Title: TG 62:9

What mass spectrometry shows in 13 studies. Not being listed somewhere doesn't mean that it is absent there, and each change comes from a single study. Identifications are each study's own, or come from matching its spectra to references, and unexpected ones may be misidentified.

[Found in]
blood plasma (Homo sapiens)	2 studies
liver (Mus musculus)	2 studies
blood serum (Homo sapiens)	1 study
Huh-7 Lok cells (Homo sapiens)	1 study
GSC 8-11 cells (Homo sapiens)	1 study
BT-549 cells (Homo sapiens)	1 study
aortic valve (Homo sapiens)	1 study
Hep3B cells (Homo sapiens)	1 study
cerebral cortex (Mus musculus)	1 study
kidney (Mus musculus)	1 study
inguinal adipose tissue (Mus musculus)	1 study
perigonadal adipose tissue (Mus musculus)	1 study
heart (Mus musculus)	1 study
blood plasma (Rattus norvegicus)	1 study

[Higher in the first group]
fibrotic vs mildly diseased section, in tricuspid aortic valve tissue from female patients with fibro-calcific aortic valve disease: 2.5× (n=6)
calcific vs mildly diseased section, in tricuspid aortic valve tissue from female patients with fibro-calcific aortic valve disease: 3.4× (n=6)
calcific vs mildly diseased section, in tricuspid aortic valve tissue from male patients with fibro-calcific aortic valve disease: 1.7× (n=8)
calcific vs mildly diseased section, in bicuspid aortic valve tissue from male patients with fibro-calcific aortic valve disease: 2.2× (n=4)
eleostearic acid (25 µM, 8 h) vs vehicle, both with ACSL1 siRNA, in human BT-549 breast cancer cells: 1.5× (n=3)
oleic acid (24 h) vs basal medium, in wild-type PNPLA3 cells, in human Hep3B cells expressing wild-type PNPLA3: 2.9× (n=12)
TgLC (tamoxifen-induced LIF) vs TgL control, both fasted, in liver of TgL and TgLC transgenic mice injected with tamoxifen: 2.3× (n=8)
TgLC (tamoxifen-induced LIF) vs TgL control, both fed, in liver of TgL and TgLC transgenic mice injected with tamoxifen: 2.7× (n=8)